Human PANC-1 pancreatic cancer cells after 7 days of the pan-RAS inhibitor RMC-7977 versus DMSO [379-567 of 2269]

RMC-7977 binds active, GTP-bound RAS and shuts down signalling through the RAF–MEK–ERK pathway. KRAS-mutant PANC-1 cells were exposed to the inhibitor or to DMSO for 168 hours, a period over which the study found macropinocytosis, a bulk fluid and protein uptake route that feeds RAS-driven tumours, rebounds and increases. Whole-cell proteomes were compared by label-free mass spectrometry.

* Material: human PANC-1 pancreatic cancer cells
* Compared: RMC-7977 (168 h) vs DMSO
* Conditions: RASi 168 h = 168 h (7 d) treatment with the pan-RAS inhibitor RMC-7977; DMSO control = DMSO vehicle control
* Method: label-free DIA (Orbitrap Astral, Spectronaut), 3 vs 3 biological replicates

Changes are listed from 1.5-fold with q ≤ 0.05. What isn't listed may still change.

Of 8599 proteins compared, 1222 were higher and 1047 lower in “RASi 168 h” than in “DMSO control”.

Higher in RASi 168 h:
Aldehyde dehydrogenase, mitochondrial (ALDH2): 2.8×, 3/3 agree; G/T mismatch-specific thymine DNA glycosylase (TDG): 2.8×, 3/3 agree; Acetyl-coenzyme A synthetase 2-like, mitochondrial (ACSS1): 2.8×, 3/3 agree; Serine protease HTRA1 (HTRA1): 2.8×, 3/3 agree; ADP-ribosylation factor-like protein 15 (ARL15): 2.8×, 3/3 agree; Solute carrier family 2, facilitated glucose transporter member 6 (SLC2A6): 2.8×, 3/3 agree; Cellular retinoic acid-binding protein 2 (CRABP2): 2.8×, 3/3 agree; Succinate dehydrogenase [ubiquinone] cytochrome b small subunit, mitochondrial (SDHD): 2.8×, 3/3 agree; Matrix metalloproteinase-14 (MMP14): 2.8×, 3/3 agree; FERM, ARHGEF and pleckstrin domain-containing protein 1 (FARP1): 2.8×, 3/3 agree; Transgelin-3 (TAGLN3): 2.8×, 3/3 agree; Progranulin (GRN): 2.8×, 3/3 agree; Tubulin beta-2B chain (TUBB2B): 2.8×, 3/3 agree; 1-aminocyclopropane-1-carboxylate synthase-like protein 1 (ACCS): 2.8×, 3/3 agree; Cell surface hyaluronidase CEMIP2 (CEMIP2): 2.8×, 3/3 agree; Adenosine deaminase (ADA): 2.8×, 3/3 agree; Epoxide hydrolase 1 (EPHX1): 2.8×, 3/3 agree; Maestro heat-like repeat-containing protein family member 1 (MROH1): 2.8×, 3/3 agree; Alpha-synuclein (SNCA): 2.8×, 3/3 agree; PABIR family member 2 (PABIR2): 2.8×, 3/3 agree; Sodium-coupled neutral amino acid symporter 2 (SLC38A2): 2.8×, 3/3 agree; Solute carrier family 15 member 4 (SLC15A4): 2.8×, 3/3 agree; Epithelial cell adhesion molecule (EPCAM): 2.8×, 3/3 agree.
E3 ubiquitin-protein ligase RNF13 (RNF13): 2.7×, 3/3 agree; Carbamoyl-phosphate synthase [ammonia], mitochondrial (CPS1): 2.7×, 3/3 agree; Serine/threonine-protein kinase ULK4 (ULK4): 2.7×, 3/3 agree; Arginase-2, mitochondrial (ARG2): 2.7×, 3/3 agree; Tuftelin (TUFT1): 2.7×, 3/3 agree; Metalloproteinase inhibitor 2 (TIMP2): 2.7×, 3/3 agree; Quinone oxidoreductase PIG3 (TP53I3): 2.7×, 3/3 agree; Battenin (CLN3): 2.7×, 3/3 agree; Single-stranded DNA-binding protein 3 (SSBP3): 2.7×, 3/3 agree; Tumor necrosis factor alpha-induced protein 2 (TNFAIP2): 2.7×, 3/3 agree; Receptor tyrosine-protein kinase erbB-2 (ERBB2): 2.7×, 3/3 agree; Endoplasmic reticulum metallopeptidase 1 (ERMP1): 2.7×, 3/3 agree; Serine incorporator 5 (SERINC5): 2.7×, 3/3 agree; Aspartyl aminopeptidase (DNPEP): 2.7×, 3/3 agree; Lipid droplet assembly factor 1 (LDAF1): 2.7×, 3/3 agree; High affinity copper uptake protein 1 (SLC31A1): 2.7×, 3/3 agree; Post-GPI attachment to proteins factor 6 (PGAP6): 2.7×, 3/3 agree; HHIP-like protein 2 (HHIPL2): 2.7×, 3/3 agree; Tetraspanin-14 (TSPAN14): 2.6×, 3/3 agree; Dickkopf-related protein 3 (DKK3): 2.6×, 3/3 agree; Junctional adhesion molecule A (F11R): 2.6×, 3/3 agree; Calponin-1 (CNN1): 2.6×, 3/3 agree; Adenosylhomocysteinase 3 (AHCYL2): 2.6×, 3/3 agree.
Phosphatidate cytidylyltransferase 1 (CDS1): 2.6×, 3/3 agree; Nidogen-1 (NID1): 2.6×, 3/3 agree; Ganglioside GM2 activator (GM2A): 2.6×, 3/3 agree; F-box/LRR-repeat protein 8 (FBXL8): 2.6×, 3/3 agree; Frizzled-2 (FZD2): 2.6×, 3/3 agree; Delta-1-pyrroline-5-carboxylate dehydrogenase, mitochondrial (ALDH4A1): 2.6×, 3/3 agree; Threonine synthase-like 2 (THNSL2): 2.6×, 3/3 agree; Band 4.1-like protein 5 (EPB41L5): 2.6×, 3/3 agree; InaD-like protein (PATJ): 2.6×, 3/3 agree; Vitamin K-dependent protein S (PROS1): 2.6×, 3/3 agree; Serine/threonine-protein phosphatase CPPED1 (CPPED1): 2.6×, 3/3 agree; Matrix-remodeling-associated protein 5 (MXRA5): 2.6×, 3/3 agree; Uridine diphosphate glucose pyrophosphatase NUDT14 (NUDT14): 2.6×, 3/3 agree; LYR motif-containing protein 4 (LYRM4): 2.6×, 3/3 agree; Follistatin-related protein 3 (FSTL3): 2.6×, 3/3 agree; Adhesion G-protein coupled receptor G2 (ADGRG2): 2.6×, 3/3 agree; Sterile alpha motif domain-containing protein 9 (SAMD9): 2.6×, 3/3 agree; Trafficking kinesin-binding protein 1 (TRAK1): 2.6×, 3/3 agree; D-glutamate cyclase, mitochondrial (DGLUCY): 2.5×, 3/3 agree; Beta-enolase (ENO3): 2.5×, 3/3 agree; Geranylgeranyl pyrophosphate synthase (GGPS1): 2.5×, 3/3 agree; Protein FAM117B (FAM117B): 2.5×, 3/3 agree; Growth/differentiation factor 15 (GDF15): 2.5×, 3/3 agree.
Brain mitochondrial carrier protein 1 (SLC25A14): 2.5×, 3/3 agree; E3 ubiquitin-protein ligase ZNRF1 (ZNRF1): 2.5×, 3/3 agree; Pyroglutamyl-peptidase 1 (PGPEP1): 2.5×, 3/3 agree; mRNA decay activator protein ZFP36L1 (ZFP36L1): 2.5×, 3/3 agree; Transmembrane protein 59 (TMEM59): 2.5×, 3/3 agree; Galectin-3 (LGALS3): 2.5×, 3/3 agree; Leucine-rich repeat-containing protein 20 (LRRC20): 2.5×, 3/3 agree; Citramalyl-CoA lyase, mitochondrial (CLYBL): 2.5×, 3/3 agree; Uncharacterized protein C1orf226 (C1orf226): 2.5×, 3/3 agree; Protein S100-A4 (S100A4): 2.5×, 3/3 agree; START domain-containing protein 10 (STARD10): 2.5×, 3/3 agree; Probable phospholipid-transporting ATPase IIA (ATP9A): 2.5×, 3/3 agree; Grancalcin (GCA): 2.5×, 3/3 agree; Protein jagunal homolog 1 (JAGN1): 2.5×, 3/3 agree; Cysteine and glycine-rich protein 2 (CSRP2): 2.5×, 3/3 agree; Probable aminopeptidase NPEPL1 (NPEPL1): 2.5×, 3/3 agree; Glutathione S-transferase Mu 4 (GSTM4): 2.5×, 3/3 agree; F-box only protein 2 (FBXO2): 2.5×, 3/3 agree; Carbonic anhydrase 5B, mitochondrial (CA5B): 2.5×, 3/3 agree; Peroxisomal membrane protein 4 (PXMP4): 2.5×, 3/3 agree; Prolow-density lipoprotein receptor-related protein 1 (LRP1): 2.5×, 3/3 agree; Caspase-9 (CASP9): 2.5×, 3/3 agree; Deoxyribonuclease-2-alpha (DNASE2): 2.5×, 3/3 agree.
Exonuclease 3'-5' domain-containing protein 2 (EXD2): 2.5×, 3/3 agree; NPC intracellular cholesterol transporter 1 (NPC1): 2.5×, 3/3 agree; Ceramide synthase 4 (CERS4): 2.4×, 3/3 agree.

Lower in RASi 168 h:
Inner centromere protein (INCENP): 2.5×, 3/3 agree; Dual specificity protein kinase TTK (TTK): 2.5×, 3/3 agree; Stathmin-3 (STMN3): 2.5×, 3/3 agree; Macrosialin (CD68): 2.5×, 3/3 agree; PH-interacting protein (PHIP): 2.5×, 3/3 agree; Mis18-binding protein 1 (MIS18BP1): 2.5×, 3/3 agree; RecQ-mediated genome instability protein 2 (RMI2): 2.5×, 3/3 agree; Kinesin-like protein KIF11 (KIF11): 2.5×, 3/3 agree; Rhotekin-2 (RTKN2): 2.5×, 3/3 agree; Serine/threonine-protein kinase Chk1 (CHEK1): 2.5×, 3/3 agree.
DNA-directed RNA polymerase III subunit RPC7 (POLR3G): 2.5×, 3/3 agree; Protein C-ets-2 (ETS2): 2.5×, 3/3 agree; Tyrosine-protein kinase receptor UFO (AXL): 2.5×, 3/3 agree; Homeobox protein Hox-B4 (HOXB4): 2.4×, 3/3 agree; Outer kinetochore KNL1 complex subunit KNL1 (KNL1): 2.4×, 3/3 agree; SCL-interrupting locus protein (STIL): 2.4×, 3/3 agree; Protein lin-37 homolog (LIN37): 2.4×, 3/3 agree; Disks large-associated protein 5 (DLGAP5): 2.4×, 3/3 agree; Dimethylglycine dehydrogenase, mitochondrial (DMGDH): 2.4×, 3/3 agree; DNA repair protein RAD51 homolog 4 (RAD51D): 2.4×, 2/2 agree.
Proline and serine-rich protein 3 (PROSER3): 2.4×, 3/3 agree; Cytochrome P450 2J2 (CYP2J2): 2.4×, 3/3 agree; Prolyl 3-hydroxylase 3 (P3H3): 2.4×, 3/3 agree; DNA-directed DNA/RNA polymerase mu (POLM): 2.4×, 3/3 agree; DNA repair protein RAD51 homolog 3 (RAD51C): 2.4×, 3/3 agree; Zinc finger protein 239 (ZNF239): 2.4×, 3/3 agree; Ras and Rab interactor 1 (RIN1): 2.4×, 3/3 agree; Protein-lysine N-methyltransferase EEF2KMT (EEF2KMT): 2.4×, 3/3 agree; Borealin (CDCA8): 2.4×, 3/3 agree; Fanconi anemia group G protein (FANCG): 2.4×, 3/3 agree.
UPF0606 protein KIAA1549L (KIAA1549L): 2.4×, 2/2 agree; Origin recognition complex subunit 1 (ORC1): 2.4×, 3/3 agree; CYFIP-related Rac1 interactor A (CYRIA): 2.4×, 3/3 agree; Sperm-associated antigen 5 (SPAG5): 2.4×, 3/3 agree; DDB1- and CUL4-associated factor 15 (DCAF15): 2.4×, 3/3 agree; Histone H1.5 (H1-5): 2.4×, 3/3 agree; Bromodomain adjacent to zinc finger domain protein 1A (BAZ1A): 2.4×, 3/3 agree; Myb-related protein B (MYBL2): 2.4×, 3/3 agree; Aurora kinase A (AURKA): 2.4×, 3/3 agree; Integrin alpha-2 (ITGA2): 2.4×, 3/3 agree.
Baculoviral IAP repeat-containing protein 5 (BIRC5): 2.4×, 3/3 agree; Denticleless protein homolog (DTL): 2.3×, 3/3 agree; Nuclear receptor-interacting protein 3 (NRIP3): 2.3×, 2/2 agree; Chromatin assembly factor 1 subunit A (CHAF1A): 2.3×, 3/3 agree; Melanoma antigen preferentially expressed in tumors (PRAME): 2.3×, 3/3 agree; Selenoprotein K (SELENOK): 2.3×, 3/3 agree; Transforming acidic coiled-coil-containing protein 3 (TACC3): 2.3×, 3/3 agree; SEC14-like protein 2 (SEC14L2): 2.3×, 3/3 agree; 18S rRNA aminocarboxypropyltransferase (TSR3): 2.3×, 3/3 agree; Ubiquitin-conjugating enzyme E2 C (UBE2C): 2.3×, 3/3 agree.
Glutamine and serine-rich protein 1 (QSER1): 2.3×, 3/3 agree; GrpE protein homolog 2, mitochondrial (GRPEL2): 2.3×, 3/3 agree; TIMELESS-interacting protein (TIPIN): 2.3×, 3/3 agree; Serine/threonine-protein kinase greatwall (MASTL): 2.3×, 3/3 agree; Small kinetochore-associated protein (KNSTRN): 2.3×, 3/3 agree; E3 ubiquitin-protein ligase RNF139 (RNF139): 2.3×, 3/3 agree; Ribosomal protein eL22-like (RPL22L1): 2.3×, 3/3 agree; S-adenosylmethionine decarboxylase proenzyme (AMD1): 2.3×, 3/3 agree; Zinc finger protein 512B (ZNF512B): 2.3×, 3/3 agree; Zinc finger CCHC domain-containing protein 9 (ZCCHC9): 2.3×, 3/3 agree.
DNA (cytosine-5)-methyltransferase 1 (DNMT1): 2.3×, 3/3 agree; Fanconi anemia group I protein (FANCI): 2.3×, 3/3 agree; G2/mitotic-specific cyclin-B2 (CCNB2): 2.3×, 3/3 agree; Outer kinetochore KNL1 complex subunit ZWINT (ZWINT): 2.3×, 3/3 agree; Zinc finger and BTB domain-containing protein 24 (ZBTB24): 2.3×, 3/3 agree; DNA polymerase epsilon catalytic subunit A (POLE): 2.3×, 3/3 agree; Chromodomain-helicase-DNA-binding protein 9 (CHD9): 2.3×, 3/3 agree; Structure-specific endonuclease subunit EME1 (EME1): 2.3×, 3/3 agree; Homologous recombination OB-fold protein (HROB): 2.3×, 3/3 agree; Steroid hormone receptor ERR1 (ESRRA): 2.3×, 3/3 agree.
Zinc finger protein 581 (ZNF581): 2.3×, 3/3 agree; Breast cancer type 2 susceptibility protein (BRCA2): 2.3×, 3/3 agree; Ras and Rab interactor 3 (RIN3): 2.3×, 3/3 agree; Serine/threonine-protein kinase 35 (STK35): 2.3×, 3/3 agree; Peroxisome proliferator-activated receptor gamma coactivator-related protein 1 (PPRC1): 2.3×, 3/3 agree; Geminin (GMNN): 2.3×, 3/3 agree; Serine/threonine-protein kinase PLK1 (PLK1): 2.3×, 3/3 agree; Dimethyladenosine transferase (DIMT1): 2.3×, 3/3 agree; SIN3-HDAC complex-associated factor (SINHCAF): 2.3×, 3/3 agree; Thrombospondin-3 (THBS3): 2.3×, 3/3 agree.
Histone-lysine N-methyltransferase SUV39H2 (SUV39H2): 2.2×, 3/3 agree; E3 ubiquitin-protein ligase MARCHF7 (MARCHF7): 2.2×, 3/3 agree; Smoothelin (SMTN): 2.2×, 3/3 agree; RNA-binding protein MEX3A (MEX3A): 2.2×, 3/3 agree; Transcription factor SOX-18 (SOX18): 2.2×, 3/3 agree; Interferon-stimulated gene 20 kDa protein (ISG20): 2.2×, 3/3 agree; Coiled-coil domain-containing protein 14 (CCDC14): 2.2×, 3/3 agree; Fanconi anemia group A protein (FANCA): 2.2×, 3/3 agree; Protein DBF4 homolog A (DBF4): 2.2×, 3/3 agree; Adrenocortical dysplasia protein homolog (ACD): 2.2×, 3/3 agree.
Apolipoprotein L3 (APOL3): 2.2×, 3/3 agree; Forkhead box protein C2 (FOXC2): 2.2×, 3/3 agree; Pleckstrin-2 (PLEK2): 2.2×, 3/3 agree; POC1 centriolar protein homolog A (POC1A): 2.2×, 3/3 agree.